== Gallus gallus GABARAPL2 GABA type A receptor associated protein like 2 ==

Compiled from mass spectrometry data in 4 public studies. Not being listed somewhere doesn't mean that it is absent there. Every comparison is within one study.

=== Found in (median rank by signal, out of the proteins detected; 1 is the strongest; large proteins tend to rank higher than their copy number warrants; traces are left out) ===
brain; #1600 of 6300 (1 study)
DT40 cells; #3100 of 5100 (2 studies, 2800 to 3400)
chondrogenic micromass culture; #3600 of 5900 (1 study)